**Saccharomyces cerevisiae MSA2 – Putative transcriptional activator MSA2 [P36157]**

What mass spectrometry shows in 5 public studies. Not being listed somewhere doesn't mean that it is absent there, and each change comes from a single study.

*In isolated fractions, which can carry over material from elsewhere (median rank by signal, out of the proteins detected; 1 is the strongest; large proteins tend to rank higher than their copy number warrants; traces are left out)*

cultured cells, chromatin [rank 760 of 4600 (1 study)]

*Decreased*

nocodazole mitotic arrest (90 min) vs early S-phase (30 min) after release from G1 [W303 Saccharomyces cerevisiae cells synchronized in G1 with alpha factor and released]: 1.5x (n=3)

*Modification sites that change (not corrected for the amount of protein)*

S147 phosphorylation (P36157): nitrogen starvation vs exponential growth, wild type [Saccharomyces cerevisiae wild-type cells grown in synthetic dextrose complete medium]: 2.2x lower (n=6)
S147 phosphorylation (P36157): starvation vs exponential growth [Saccharomyces cerevisiae BY4741 cells]: quantified only in Exponential (n=2)
S157 phosphorylation (P36157): nitrogen starvation vs exponential growth, wild type [Saccharomyces cerevisiae wild-type cells grown in synthetic dextrose complete medium]: 2.4x lower (n=6)
S157 phosphorylation (P36157): starvation vs exponential growth [Saccharomyces cerevisiae BY4741 cells]: quantified only in Exponential (n=2)
S244 phosphorylation (P36157): nocodazole mitotic arrest (90 min) vs early S-phase (30 min) after release from G1 [W303 Saccharomyces cerevisiae cells synchronized in G1 with alpha factor and released]: 2.5x lower (n=3)
S244 phosphorylation (P36157): nitrogen starvation vs exponential growth, wild type [Saccharomyces cerevisiae wild-type cells grown in synthetic dextrose complete medium]: 2.3x lower (n=6)
S264 phosphorylation (P36157): rim15 deletion vs wild type, both treated with rapamycin for 1 h [Saccharomyces cerevisiae cells grown in synthetic dextrose complete medium]: 2.2x lower (n=3)
S264 phosphorylation (P36157): nitrogen starvation vs exponential growth, wild type [Saccharomyces cerevisiae wild-type cells grown in synthetic dextrose complete medium]: 1.9x lower (n=6)
T5 phosphorylation (P36157): rim15 deletion vs wild type, both treated with rapamycin for 1 h [Saccharomyces cerevisiae cells grown in synthetic dextrose complete medium]: 3.5x lower (n=3)
T5 phosphorylation (P36157): nitrogen starvation vs exponential growth, wild type [Saccharomyces cerevisiae wild-type cells grown in synthetic dextrose complete medium]: 3.7x lower (n=6)